== Drosophila melanogaster Splicing factor U2af 38 kDa subunit (U2af38) ==

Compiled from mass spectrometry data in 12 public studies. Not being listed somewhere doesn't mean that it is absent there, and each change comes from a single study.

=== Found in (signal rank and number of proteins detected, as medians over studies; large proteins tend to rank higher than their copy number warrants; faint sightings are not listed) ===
• testis	rank 1700 of 5700 (1 study)
• S2R+ cells	rank 1900 of 4200 (1 study)
• midgut	rank 1500 of 2400 (1 study)
• head	rank 2300 of 5300 (3 studies, 2000 to 3300)
• preblastoderm embryo extract	rank 1600 of 2500 (1 study)
• prepupa	rank 3600 of 6900 (1 study)
• larva	rank 3300 of 5100 (2 studies)

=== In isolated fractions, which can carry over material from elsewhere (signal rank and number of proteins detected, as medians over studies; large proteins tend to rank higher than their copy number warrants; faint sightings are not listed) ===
• embryo, nucleus	rank 580 of 3600 (1 study)
• L2-4 cells, final pellet	rank 580 of 3300 (1 study)

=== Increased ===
• Drosophila S2R+ cells | Fl(2)d knockdown vs lacZ control knockdown | 1.7× (n=4)

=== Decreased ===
• dissected guts of adult female Drosophila melanogaster | P. entomophila infection (16 h) vs uninfected | 1.7× (n=5)